Streptomyces coelicolor SCO1453, Luciferase-like domain-containing protein

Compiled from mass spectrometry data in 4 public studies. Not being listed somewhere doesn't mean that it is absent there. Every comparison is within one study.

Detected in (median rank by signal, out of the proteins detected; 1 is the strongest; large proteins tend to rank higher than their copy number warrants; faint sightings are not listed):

cultured cells: rank 650 of 1900 (4 studies, 420 to 1200)

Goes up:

strain 2H1A vs wild type, in Streptomyces coelicolor colonies grown on SFM agar: 2.2-fold (n=3)
strain 8H1B vs wild type, in Streptomyces coelicolor colonies grown on SFM agar: 2.6-fold (n=3)
strain 9H1B vs wild type, in Streptomyces coelicolor colonies grown on SFM agar: 2.5-fold (n=3)
atrA overexpression vs empty vector, both in scbA deletion strain, 27 h, in Streptomyces coelicolor A3(2) scbA deletion strains grown on solid 79NG medium: 1.7-fold (n=3)

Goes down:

strain 2H1I vs wild type, in Streptomyces coelicolor colonies grown on SFM agar: 2.1-fold (n=3)
strain 9H1A vs wild type, in Streptomyces coelicolor colonies grown on SFM agar: 1.8-fold (n=3)